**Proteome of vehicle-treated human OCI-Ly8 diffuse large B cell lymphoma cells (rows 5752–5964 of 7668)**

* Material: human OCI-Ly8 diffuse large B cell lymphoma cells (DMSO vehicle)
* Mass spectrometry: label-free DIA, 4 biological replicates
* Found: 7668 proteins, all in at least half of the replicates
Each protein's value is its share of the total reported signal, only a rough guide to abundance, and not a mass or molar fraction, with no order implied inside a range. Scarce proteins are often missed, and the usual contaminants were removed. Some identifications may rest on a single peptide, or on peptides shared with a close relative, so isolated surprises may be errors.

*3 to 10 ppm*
* ABCC5 ATP-binding cassette sub-family C member 5
* ABHD16A Phosphatidylserine lipase ABHD16A
* ABITRAM Protein Abitram
* ACTR6 Actin-related protein 6
* ADA2 Adenosine deaminase 2
* ADCY7 Adenylate cyclase type 7
* AFF4 AF4/FMR2 family member 4
* AGMAT Guanidino acid hydrolase, mitochondrial
* ALAD Delta-aminolevulinic acid dehydratase
* AP4M1 AP-4 complex subunit mu-1
* ARHGAP10 Rho GTPase-activating protein 10
* ARHGAP12 Rho GTPase-activating protein 12
* ARL5A ADP-ribosylation factor-like protein 5A
* ASB6 Ankyrin repeat and SOCS box protein 6
* ATG2B Autophagy-related protein 2 homolog B
* ATP6V1F V-type proton ATPase subunit F
* ATXN7L3B Ataxin-7-like protein 3B
* AUH Methylglutaconyl-CoA hydratase, mitochondrial
* B3GNT2 N-acetyllactosaminide beta-1,3-N-acetylglucosaminyltransferase 2
* B4GAT1 Beta-1,4-glucuronyltransferase 1
* BCL9L B-cell CLL/lymphoma 9-like protein
* BORCS5 BLOC-1-related complex subunit 5
* BRAF Serine/threonine-protein kinase B-raf
* BRMS1 Breast cancer metastasis-suppressor 1
* BSDC1 BSD domain-containing protein 1
* C15orf39 Uncharacterized protein C15orf39
* C1GALT1C1 C1GALT1-specific chaperone 1
* C9orf72 Guanine nucleotide exchange factor C9orf72
* CA2 Carbonic anhydrase 2
* CAMKMT Calmodulin-lysine N-methyltransferase
* CASK Peripheral plasma membrane protein CASK
* CCP110 Centriolar coiled-coil protein of 110 kDa
* CDC37L1 Hsp90 co-chaperone Cdc37-like 1
* CENPQ Centromere protein Q
* CEP192 Centrosomal protein of 192 kDa
* CETN3 Centrin-3
* CHPF2 Chondroitin sulfate glucuronyltransferase
* CIAO3 Cytosolic iron-sulfur assembly component 3
* CLCN6 H(+)/Cl(-) exchange transporter 6
* CLEC16A Protein CLEC16A
* CLK1 Dual specificity protein kinase CLK1
* CNEP1R1 Nuclear envelope phosphatase-regulatory subunit 1
* CNOT6L CCR4-NOT transcription complex subunit 6-like
* CNR2 Cannabinoid receptor 2
* COQ7 NADPH-dependent 3-demethoxyubiquinone 3-hydroxylase, mitochondrial
* COX17 Cytochrome c oxidase copper chaperone
* CPD Carboxypeptidase D
* CRTC2 CREB-regulated transcription coactivator 2
* CTNNAL1 Alpha-catulin
* DDB2 DNA damage-binding protein 2
* DENND6A Protein DENND6A
* DFFB DNA fragmentation factor subunit beta
* DHX34 Probable ATP-dependent RNA helicase DHX34
* DHX40 Probable ATP-dependent RNA helicase DHX40
* DMAC2 Distal membrane-arm assembly complex protein 2
* DOP1B Protein DOP1B
* DPM3 Dolichol-phosphate mannosyltransferase subunit 3
* DTWD2 tRNA-uridine aminocarboxypropyltransferase 2
* EDEM3 ER degradation-enhancing alpha-mannosidase-like protein 3
* ELMOD2 ELMO domain-containing protein 2
* ENAH Protein enabled homolog
* ENGASE Cytosolic endo-beta-N-acetylglucosaminidase
* ERCC4 DNA repair endonuclease XPF
* FAM118A Protein FAM118A
* FAM177A1 Protein FAM177A1
* FARS2 Phenylalanine--tRNA ligase, mitochondrial
* FCHO2 F-BAR domain only protein 2
* FSD1L FSD1-like protein
* GAN Gigaxonin
* GNA12 Guanine nucleotide-binding protein subunit alpha-12
* GPBP1 Vasculin
* GPRIN1 G protein-regulated inducer of neurite outgrowth 1
* GSTM2/GSTM3/GSTM5 Glutathione S-transferase Mu 2
* GSTZ1 Maleylacetoacetate isomerase
* GTPBP8 GTP-binding protein 8
* HSPBAP1 HSPB1-associated protein 1
* IBTK Inhibitor of Bruton tyrosine kinase
* IFRD1 Interferon-related developmental regulator 1
* INO80 Chromatin-remodeling ATPase INO80
* INPP5F Phosphatidylinositide phosphatase SAC2
* IQCB1 IQ calmodulin-binding motif-containing protein 1
* IRF2 Interferon regulatory factor 2
* IRF4 Interferon regulatory factor 4
* ISCU Iron-sulfur cluster assembly enzyme ISCU
* ITFG2 KICSTOR complex protein ITFG2
* JADE2 E3 ubiquitin-protein ligase Jade-2
* KAT2A Histone acetyltransferase KAT2A
* KATNB1 Katanin p80 WD40 repeat-containing subunit B1
* KDM5A Lysine-specific demethylase 5A
* KIFAP3 Kinesin-associated protein 3
* KLC4 Kinesin light chain 4
* LMBRD1 Lysosomal cobalamin transport escort protein LMBD1
* LMTK2 Serine/threonine-protein kinase LMTK2
* LSM5 U6 snRNA-associated Sm-like protein LSm5
* MCEE Methylmalonyl-CoA epimerase, mitochondrial
* MCRIP1 Mapk-regulated corepressor-interacting protein 1
* METTL17 Ribosome assembly protein METTL17, mitochondrial
* MEX3C RNA-binding E3 ubiquitin-protein ligase MEX3C
* MFSD10 Major facilitator superfamily domain-containing protein 10
* MIER1 Mesoderm induction early response protein 1
* MLLT1 Protein ENL
* MMAA Methylmalonic aciduria type A protein, mitochondrial
* MOCS3 Adenylyltransferase and sulfurtransferase MOCS3
* MRPL42 Large ribosomal subunit protein mL42
* MTERF4 Transcription termination factor 4, mitochondrial
* MUL1 Mitochondrial ubiquitin ligase activator of NFKB 1
* MYCBP c-Myc-binding protein
* N4BP3 NEDD4-binding protein 3
* NAPB Beta-soluble NSF attachment protein
* NECAP1 Adaptin ear-binding coat-associated protein 1
* NIT1 Deaminated glutathione amidase
* NOTCH1 Neurogenic locus notch homolog protein 1
* NR2C2AP Nuclear receptor 2C2-associated protein
* NUDT22 Uridine diphosphate glucose pyrophosphatase NUDT22
* OAS3 2'-5'-oligoadenylate synthase 3
* OGFOD3 2-oxoglutarate and iron-dependent oxygenase domain-containing protein 3
* ORC1 Origin recognition complex subunit 1
* OSBPL2 Oxysterol-binding protein-related protein 2
* P2RY8 S-geranylgeranyl-glutathione receptor P2RY8
* PCED1B PC-esterase domain-containing protein 1B
* PCIF1 mRNA (2'-O-methyladenosine-N(6)-)-methyltransferase
* PCNX3 Pecanex-like protein 3
* PGM2L1 Glucose 1,6-bisphosphate synthase
* PIK3CA Phosphatidylinositol 4,5-bisphosphate 3-kinase catalytic subunit alpha isoform
* PIK3CG Phosphatidylinositol 4,5-bisphosphate 3-kinase catalytic subunit gamma isoform
* PIP4P2 Type 2 phosphatidylinositol 4,5-bisphosphate 4-phosphatase
* PKN2 Serine/threonine-protein kinase N2
* PLA2G15 Lysosomal phospholipase A and acyltransferase
* POLE2 DNA polymerase epsilon subunit 2
* POLR3K DNA-directed RNA polymerase III subunit RPC10
* PPP1R11 E3 ubiquitin-protein ligase PPP1R11
* PPP2R2D Serine/threonine-protein phosphatase 2A 55 kDa regulatory subunit B delta isoform
* PPP3CB Serine/threonine-protein phosphatase 2B catalytic subunit beta isoform
* PSD3 PH and SEC7 domain-containing protein 3
* PTAR1 Protein prenyltransferase alpha subunit repeat-containing protein 1
* PTGR2 Prostaglandin reductase 2
* PTPN6 Tyrosine-protein phosphatase non-receptor type 6
* PUSL1 tRNA pseudouridine synthase-like 1
* PXN Paxillin
* PYGO2 Pygopus homolog 2
* R3HCC1L Coiled-coil domain-containing protein R3HCC1L
* RAB11FIP1 Rab11 family-interacting protein 1
* RAB24 Ras-related protein Rab-24
* RAB28 Ras-related protein Rab-28
* RAB4B Ras-related protein Rab-4B
* RAD51 DNA repair protein RAD51 homolog 1
* RAD51C DNA repair protein RAD51 homolog 3
* RALGAPB Ral GTPase-activating protein subunit beta
* RBCK1 RanBP-type and C3HC4-type zinc finger-containing protein 1
* RCCD1 RCC1 domain-containing protein 1
* REEP4 Receptor expression-enhancing protein 4
* RGS14 Regulator of G-protein signaling 14
* RHBDF2 Inactive rhomboid protein 2
* RHOC Rho-related GTP-binding protein RhoC
* RMDN3 Regulator of microtubule dynamics protein 3
* RNF13 E3 ubiquitin-protein ligase RNF13
* ROBO1 Roundabout homolog 1
* RP9 Retinitis pigmentosa 9 protein
* RPP25 Ribonuclease P protein subunit p25
* RXRB Retinoic acid receptor RXR-beta
* RYBP RING1 and YY1-binding protein
* SDHC Succinate dehydrogenase cytochrome b560 subunit, mitochondrial
* SESN2 Sestrin-2
* SHARPIN Sharpin
* SLC15A3 Solute carrier family 15 member 3
* SLC16A6 Monocarboxylate transporter 7
* SLC25A25/SLC25A23 Mitochondrial adenyl nucleotide antiporter SLC25A25
* SLC30A5 Proton-coupled zinc antiporter SLC30A5
* SLC38A9 Neutral amino acid transporter 9
* SLC39A11 Zinc transporter ZIP11
* SLC39A9 Zinc transporter ZIP9
* SLC5A3 Sodium/myo-inositol cotransporter
* SNAP47 Synaptosomal-associated protein 47
* SNX30 Sorting nexin-30
* SOWAHD Ankyrin repeat domain-containing protein SOWAHD
* SPI1 Transcription factor PU.1
* SPOP Speckle-type POZ protein
* STAT5B Signal transducer and activator of transcription 5B
* STIL SCL-interrupting locus protein
* SUPT20H Transcription factor SPT20 homolog
* TAF1 Transcription initiation factor TFIID subunit 1
* TAF6L TAF6-like RNA polymerase II p300/CBP-associated factor-associated factor 65 kDa subunit 6L
* TANK TRAF family member-associated NF-kappa-B activator
* TAOK1 Serine/threonine-protein kinase TAO1
* TAOK2 Serine/threonine-protein kinase TAO2
* TBC1D10A TBC1 domain family member 10A
* TBC1D22B TBC1 domain family member 22B
* TBCEL Tubulin-specific chaperone cofactor E-like protein
* TCF12 Transcription factor 12
* TENT2 Poly(A) RNA polymerase GLD2
* THAP11 THAP domain-containing protein 11
* TMEM248 Transmembrane protein 248
* TMEM87A Transmembrane protein 87A
* TMPPE Transmembrane protein with metallophosphoesterase domain
* TNRC6A/TNRC6C Trinucleotide repeat-containing gene 6A protein
* TRAF4 TNF receptor-associated factor 4
* TRAPPC10 Trafficking protein particle complex subunit 10
* TRAPPC9 Trafficking protein particle complex subunit 9
* TRIM38 E3 ubiquitin-protein ligase TRIM38
* TRPM7 Transient receptor potential cation channel subfamily M member 7
* TSEN15 tRNA-splicing endonuclease subunit Sen15
* UBE2E1 Ubiquitin-conjugating enzyme E2 E1
* UBR3 E3 ubiquitin-protein ligase UBR3
* UQCC5 Ubiquinol-cytochrome c reductase complex assembly factor 5
* USP12/USP46 Ubiquitin carboxyl-terminal hydrolase 12
* WDFY2 WD repeat and FYVE domain-containing protein 2
* WDR13 WD repeat-containing protein 13
* WDTC1 WD and tetratricopeptide repeats protein 1
* ZDHHC9 Palmitoyltransferase ZDHHC9
* ZFAND3 AN1-type zinc finger protein 3
* ZNF296 Zinc finger protein 296
* ZNF444 Zinc finger protein 444
* ZNF92/ZNF724/ZNF273/… Zinc finger protein 92